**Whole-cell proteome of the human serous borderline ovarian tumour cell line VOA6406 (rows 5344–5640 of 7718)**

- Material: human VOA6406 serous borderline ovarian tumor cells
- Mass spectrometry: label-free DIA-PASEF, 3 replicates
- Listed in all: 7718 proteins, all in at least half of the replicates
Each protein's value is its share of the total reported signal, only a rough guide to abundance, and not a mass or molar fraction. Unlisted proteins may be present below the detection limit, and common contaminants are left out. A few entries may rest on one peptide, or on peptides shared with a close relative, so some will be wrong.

rank	gene name	accession	abundance (ppm)	found in
5344	STRA6	Q9BX79	17	3/3
5345	C1orf50	Q9BV19	17	3/3
5346	WIPF1	O43516	17	3/3
5347	MGAT2	Q10469	17	3/3
5348	STK32C	Q86UX6	17	3/3
5349	NUFIP1	Q9UHK0	17	3/3
5350	GFPT2	O94808	17	3/3
5351	ARHGEF16	Q5VV41	17	3/3
5352	MYO5C	Q9NQX4	17	3/3
5353	LAMTOR4	Q0VGL1	17	3/3
5354	TRIM16	O95361	17	3/3
5355	ATG9A	Q7Z3C6	17	3/3
5356	ADAM8	P78325	17	3/3
5357	ARHGAP5	Q13017	17	3/3
5358	ERCC6	Q03468	17	3/3
5359	TPPP	O94811	17	3/3
5360	METTL15	A6NJ78	17	3/3
5361	COIL	P38432	17	3/3
5362	ATF2	P15336	17	3/3
5363	HLCS	P50747	17	3/3
5364	CDKN2AIPNL	Q96HQ2	17	3/3
5365	KLC4	Q9NSK0	17	3/3
5366	E2F4	Q16254	17	3/3
5367	WDR76	Q9H967	17	3/3
5368	CPQ	Q9Y646	17	3/3
5369	PANX1	Q96RD7	17	3/3
5370	GEMIN6	Q8WXD5	17	3/3
5371	USP25	Q9UHP3	17	3/3
5372	PPP2R3B	Q9Y5P8	17	2/3
5373	PRKD3	O94806	17	3/3
5374	MGAT4B	Q9UQ53	17	3/3
5375	BDH2	Q9BUT1	17	3/3
5376	CMTR1	Q8N1G2	17	3/3
5377	TRPT1	Q86TN4	17	3/3
5378	CLDND1	Q9NY35	17	3/3
5379	FBXO5	Q9UKT4	17	3/3
5380	ARL15	Q9NXU5	17	3/3
5381	TTC8	Q8TAM2	17	3/3
5382	AKAP8L	Q9ULX6	17	3/3
5383	SLCO2A1	Q92959	17	3/3
5384	AURKAIP1	Q9NWT8	17	3/3
5385	POLRMT	O00411	17	3/3
5386	ALMS1	Q8TCU4	17	3/3
5387	NUDT2	P50583	17	3/3
5388	CCDC186	Q7Z3E2	17	3/3
5389	MLLT1	Q03111	17	3/3
5390	CRACDL	Q6NV74	17	3/3
5391	VPS53	Q5VIR6	17	3/3
5392	UNC119	Q13432	17	3/3
5393	RMC1	Q96DM3	17	3/3
5394	CRNKL1	Q9BZJ0	17	3/3
5395	SEPHS2	Q99611	17	3/3
5396	ARSD	P51689	17	3/3
5397	ZER1	Q7Z7L7	17	3/3
5398	TCEA3	O75764	17	3/3
5399	TEFM	Q96QE5	17	3/3
5400	TBC1D8	O95759	17	3/3
5401	EAPP	Q56P03	17	3/3
5402	TARS3	A2RTX5	17	3/3
5403	GABPB1	Q06547	17	3/3
5404	TNIK	Q9UKE5	17	3/3
5405	ARID4B	Q4LE39	17	3/3
5406	MANSC1	Q9H8J5	17	3/3
5407	WNT7A	O00755	17	3/3
5408	TP53I11	O14683	17	3/3
5409	TRIM55	Q9BYV6	17	3/3
5410	TMEM223	A0PJW6	17	3/3
5411	COLGALT2	Q8IYK4	17	3/3
5412	FAIM	Q9NVQ4	17	3/3
5413	MED18	Q9BUE0	17	3/3
5414	RNF25	Q96BH1	17	3/3
5415	CDC42EP3	Q9UKI2	17	3/3
5416	LLGL2	Q6P1M3	17	3/3
5417	SDC2	P34741	17	3/3
5418	BSDC1	Q9NW68	17	3/3
5419	LYPLA2	O95372	17	3/3
5420	DYRK1A	Q13627	17	3/3
5421	ARMC9	Q7Z3E5	17	3/3
5422	MADD	Q8WXG6	17	3/3
5423	GRAMD2B	Q96HH9	17	3/3
5424	SNX11	Q9Y5W9	17	3/3
5425	BID	P55957	17	3/3
5426	KNDC1	Q76NI1	17	3/3
5427	SPNS1	Q9H2V7	17	3/3
5428	ARHGEF5	Q12774	17	3/3
5429	SDK1	Q7Z5N4	17	3/3
5430	CDC20	Q12834	17	3/3
5431	HEATR5B	Q9P2D3	17	3/3
5432	SRBD1	Q8N5C6	17	3/3
5433	DPH1	Q9BZG8	17	3/3
5434	ATXN1L	P0C7T5	17	3/3
5435	LXN	Q9BS40	17	3/3
5436	TOR3A	Q9H497	17	3/3
5437	AGAP2	Q99490	17	3/3
5438	NKAP	Q8N5F7	17	3/3
5439	SELENOH	Q8IZQ5	17	3/3
5440	B3GLCT	Q6Y288	17	3/3
5441	CLPTM1L	Q96KA5	17	3/3
5442	JCAD	Q9P266	17	3/3
5443	SPRED1	Q7Z699	17	3/3
5444	HMG20B	Q9P0W2	17	3/3
5445	LETM2	Q2VYF4	17	3/3
5446	PEX6	Q13608	17	3/3
5447	GCA	P28676	17	3/3
5448	IFIT5	Q13325	17	3/3
5449	TAX1BP1	Q86VP1	17	3/3
5450	BCAR3	O75815	17	3/3
5451	SIGIRR	Q6IA17	17	3/3
5452	IQSEC2	Q5JU85	17	3/3
5453	RRAS2	P62070	17	3/3
5454	PRPH	P41219	17	2/3
5455	SH3BP2	P78314	17	3/3
5456	PDXP	Q96GD0	17	3/3
5457	DNAAF2	Q9NVR5	16	3/3
5458	ZNFX1	Q9P2E3	16	3/3
5459	TRUB2	O95900	16	3/3
5460	RAB4B	P61018	16	3/3
5461	THAP12	O43422	16	3/3
5462	WWP2	O00308	16	3/3
5463	ZNF629	Q9UEG4	16	3/3
5464	OTUD7B	Q6GQQ9	16	3/3
5465	PHLDA3	Q9Y5J5	16	3/3
5466	DUSP11	O75319	16	3/3
5467	C1GALT1	Q9NS00	16	3/3
5468	TFDP1	Q14186	16	3/3
5469	TRAPPC11	Q7Z392	16	3/3
5470	ARID3A	Q99856	16	3/3
5471	AKAP11	Q9UKA4	16	3/3
5472	GPAT4	Q86UL3	16	3/3
5473	ERCC3	P19447	16	3/3
5474	NT5C3B	Q969T7	16	3/3
5475	SMARCAL1	Q9NZC9	16	3/3
5476	PTGR3	Q8N4Q0	16	3/3
5477	TBC1D10A	Q9BXI6	16	3/3
5478	PTPN3	P26045	16	3/3
5479	ZNF800	Q2TB10	16	3/3
5480	CROT	Q9UKG9	16	3/3
5481	BRD7	Q9NPI1	16	3/3
5482	SERPINB9	P50453	16	3/3
5483	GGA3	Q9NZ52	16	3/3
5484	PIGO	Q8TEQ8	16	3/3
5485	EBP	Q15125	16	3/3
5486	RHOG	P84095	16	3/3
5487	NR2F6	P10588	16	3/3
5488	RAB24	Q969Q5	16	3/3
5489	PATJ	Q8NI35	16	3/3
5490	SYF2	O95926	16	3/3
5491	PIP5K1A	Q99755	16	3/3
5492	CHST14	Q8NCH0	16	3/3
5493	BAP1	Q92560	16	3/3
5494	COPS7A	Q9UBW8	16	3/3
5495	ABAT	P80404	16	3/3
5496	ABTB2	Q8N961	16	3/3
5497	TENT2	Q6PIY7	16	3/3
5498	AKT2	P31751	16	3/3
5499	RAI1	Q7Z5J4	16	3/3
5500	RTF2	Q9BY42	16	3/3
5501	MIDEAS	Q6PJG2	16	3/3
5502	CNPY4	Q8N129	16	3/3
5503	TACC2	O95359	16	3/3
5504	QTRT2	Q9H974	16	3/3
5505	TM9SF3	Q9HD45	16	3/3
5506	TNPO2	O14787	16	3/3
5507	LAMB2	P55268	16	3/3
5508	TAF5	Q15542	16	3/3
5509	NEK10	Q6ZWH5	16	3/3
5510	RNF149	Q8NC42	16	3/3
5511	RANGRF	Q9HD47	16	3/3
5512	DNLZ	Q5SXM8	16	3/3
5513	CDCA3	Q99618	16	3/3
5514	HSP90AA4P	Q58FG1	16	3/3
5515	NFXL1	Q6ZNB6	16	3/3
5516	MAP7D3	Q8IWC1	16	3/3
5517	CASP9	P55211	16	3/3
5518	SDC4	P31431	16	3/3
5519	GHDC	Q8N2G8	16	3/3
5520	ZNF768	Q9H5H4	16	3/3
5521	USP17L3/USP17L5/USP17L15/…	A6NCW0	16	3/3
5522	TJAP1	Q5JTD0	16	3/3
5523	PYROXD1	Q8WU10	16	3/3
5524	ZNF146	Q15072	16	3/3
5525	FBXO11	Q86XK2	16	3/3
5526	FBXW9	Q5XUX1	16	3/3
5527	IFT22	Q9H7X7	16	3/3
5528	C17orf75	Q9HAS0	16	3/3
5529	RPAP1	Q9BWH6	16	3/3
5530	PARS2	Q7L3T8	16	3/3
5531	TTC9	Q92623	16	3/3
5532	ZNF460	Q14592	16	3/3
5533	TAB2	Q9NYJ8	16	3/3
5534	RILPL1	Q5EBL4	16	3/3
5535	KEAP1	Q14145	16	3/3
5536	AKT1S1	Q96B36	16	3/3
5537	MICALL2	Q8IY33	16	3/3
5538	HPF1	Q9NWY4	16	3/3
5539	IFT25	Q9Y547	16	3/3
5540	NHS	Q6T4R5	16	3/3
5541	ZC3H8	Q8N5P1	16	3/3
5542	SMG1	Q96Q15	16	3/3
5543	WDR20	Q8TBZ3	16	3/3
5544	USP34	Q70CQ2	16	3/3
5545	ABHD6	Q9BV23	16	3/3
5546	MARCHF5	Q9NX47	16	3/3
5547	PANK2	Q9BZ23	16	3/3
5548	ATAD3B	Q5T9A4	16	3/3
5549	P3H2	Q8IVL5	16	3/3
5550	PKN3	Q6P5Z2	16	3/3
5551	DAB2IP	Q5VWQ8	16	3/3
5552	BBX	Q8WY36	16	3/3
5553	RC3H1	Q5TC82	16	3/3
5554	GBP2	P32456	16	3/3
5555	UGCG	Q16739	16	3/3
5556	ATP11C	Q8NB49	16	3/3
5557	RNF181	Q9P0P0	16	3/3
5558	CMIP	Q8IY22	16	3/3
5559	CRYAB	P02511	16	3/3
5560	TAF6	P49848	16	3/3
5561	EEF1AKMT2	Q5JPI9	16	3/3
5562	OXSM	Q9NWU1	16	3/3
5563	GOSR2	O14653	16	3/3
5564	NR3C1	P04150	16	3/3
5565	RNF114	Q9Y508	16	3/3
5566	PHACTR2	O75167	16	3/3
5567	MAN2B2	Q9Y2E5	16	3/3
5568	THSD1	Q9NS62	16	3/3
5569	GORASP1	Q9BQQ3	16	3/3
5570	MPDZ	O75970	16	3/3
5571	TGOLN2	O43493	15	3/3
5572	THTPA	Q9BU02	15	3/3
5573	CDC42EP2	O14613	15	3/3
5574	DLC1	Q96QB1	15	3/3
5575	TOR1A	O14656	15	3/3
5576	CLASRP	Q8N2M8	15	3/3
5577	CFAP36	Q96G28	15	3/3
5578	SMCR8	Q8TEV9	15	3/3
5579	DHRS11	Q6UWP2	15	3/3
5580	FIGNL1	Q6PIW4	15	3/3
5581	SAP30L	Q9HAJ7	15	3/3
5582	DCTD	P32321	15	3/3
5583	B3GNT2	Q9NY97	15	3/3
5584	DAPK1	P53355	15	3/3
5585	GINS3	Q9BRX5	15	3/3
5586	TSR3	Q9UJK0	15	3/3
5587	PRSS23	O95084	15	3/3
5588	PIP4P1	Q86T03	15	3/3
5589	RAB38	P57729	15	3/3
5590	GALNT10	Q86SR1	15	3/3
5591	SPG7	Q9UQ90	15	3/3
5592	MANBA	O00462	15	3/3
5593	SUOX	P51687	15	3/3
5594	PLCH1	Q4KWH8	15	3/3
5595	APC	P25054	15	3/3
5596	BCAS3	Q9H6U6	15	3/3
5597	SOX9	P48436	15	3/3
5598	CDC37L1	Q7L3B6	15	3/3
5599	TNC	P24821	15	2/3
5600	SIPA1L1	O43166	15	3/3
5601	PXK	Q7Z7A4	15	3/3
5602	R3HDM2	Q9Y2K5	15	3/3
5603	SCAMP4	Q969E2	15	3/3
5604	RETSAT	Q6NUM9	15	3/3
5605	ITGB8	P26012	15	3/3
5606	TENT4B	Q8NDF8	15	3/3
5607	IFT172	Q9UG01	15	3/3
5608	REPIN1	Q9BWE0	15	3/3
5609	USP22	Q9UPT9	15	3/3
5610	ALAS1	P13196	15	3/3
5611	MAP3K7	O43318	15	3/3
5612	RNF123	Q5XPI4	15	3/3
5613	PANK1	Q8TE04	15	3/3
5614	GNPNAT1	Q96EK6	15	3/3
5615	ZFC3H1	O60293	15	3/3
5616	ZNF835	Q9Y2P0	15	2/3
5617	ERCC8	Q13216	15	3/3
5618	MBD1	Q9UIS9	15	3/3
5619	C6orf132	Q5T0Z8	15	3/3
5620	CDK2AP1	O14519	15	3/3
5621	SAV1	Q9H4B6	15	3/3
5622	FLVCR1	Q9Y5Y0	15	3/3
5623	ELP4	Q96EB1	15	3/3
5624	CYP4F11	Q9HBI6	15	3/3
5625	BRMS1	Q9HCU9	15	3/3
5626	TM7SF3	Q9NS93	15	3/3
5627	DMTN	Q08495	15	3/3
5628	B4GALT1	P15291	15	3/3
5629	TASOR	Q9UK61	15	3/3
5630	USP40	Q9NVE5	15	3/3
5631	ATR	Q13535	15	3/3
5632	GINS1	Q14691	15	3/3
5633	KIF20A	O95235	15	3/3
5634	DOHH	Q9BU89	15	3/3
5635	VPS41	P49754	15	3/3
5636	FUT11	Q495W5	15	3/3
5637	NCOA3	Q9Y6Q9	15	3/3
5638	C15orf40	Q8WUR7	15	3/3
5639	TMEM63A	O94886	15	3/3
5640	CDK18	Q07002	15	3/3